# Bos taurus MYOZ2 Myozenin-2

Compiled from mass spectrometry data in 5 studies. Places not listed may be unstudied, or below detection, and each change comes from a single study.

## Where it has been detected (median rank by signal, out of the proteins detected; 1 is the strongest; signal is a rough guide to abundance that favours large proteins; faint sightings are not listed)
• skeletal muscle; no. 130 of 590 (2 studies, 130 to 140)
• longissimus thoracis muscle; no. 290 of 600 (1 study)

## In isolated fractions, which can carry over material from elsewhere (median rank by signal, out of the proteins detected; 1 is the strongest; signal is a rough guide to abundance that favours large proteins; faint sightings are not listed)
• heart, mitochondria; no. 240 of 3500 (1 study)

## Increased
• conventional differentiation medium vs undifferentiated myoblasts in myoblast medium, in primary bovine myoblast lines derived from skeletal muscle and expanded in culture: 2.2-fold (n=2)